Title: Thioredoxin-dependent peroxide reductase, mitochondrial (PRDX3), Macaca mulatta

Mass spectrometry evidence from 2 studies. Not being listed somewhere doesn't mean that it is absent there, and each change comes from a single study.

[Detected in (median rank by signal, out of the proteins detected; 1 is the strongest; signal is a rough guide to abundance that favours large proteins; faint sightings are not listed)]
• kidney  no. 110 of 5900 (1 study)
• duodenum  no. 130 of 5900 (1 study)
• thymus  no. 160 of 6800 (1 study)
• hypothalamus  no. 160 of 6100 (1 study)
• spleen  no. 180 of 6400 (1 study)
• stomach  no. 200 of 6600 (1 study)
• cecum  no. 220 of 6500 (1 study)
• heart  no. 160 of 3300 (1 study)
• pancreas  no. 220 of 5300 (1 study)
• fallopian tube  no. 260 of 6400 (1 study)
• lung  no. 260 of 6200 (1 study)
• hippocampus  no. 260 of 5800 (1 study)
• supramarginal gyrus  no. 270 of 6200 (1 study)
• uterus  no. 240 of 4800 (1 study)
• liver  no. 250 of 4900 (1 study)
• frontal pole  no. 290 of 6000 (1 study)
• superior temporal gyrus  no. 290 of 6000 (1 study)
• ileocecum  no. 280 of 5300 (1 study)
• thyroid gland  no. 310 of 5000 (1 study)
• skin of back  no. 330 of 5300 (1 study)
• facial skin  no. 280 of 3400 (1 study)
• ovary  no. 340 of 4400 (1 study)
• pituitary gland  no. 450 of 7200 (1 study)
• skeletal muscle  no. 250 of 2000 (1 study)
• carotid artery  no. 380 of 4500 (1 study)
• primary visual cortex  no. 200 of 1200 (1 study)
• dorsolateral prefrontal cortex  no. 190 of 1100 (1 study)
• entorhinal cortex  no. 210 of 1300 (1 study)
• femoral artery  no. 400 of 3500 (1 study)
• femoral vein  no. 450 of 3300 (1 study)
• aortic arch  no. 560 of 4800 (1 study)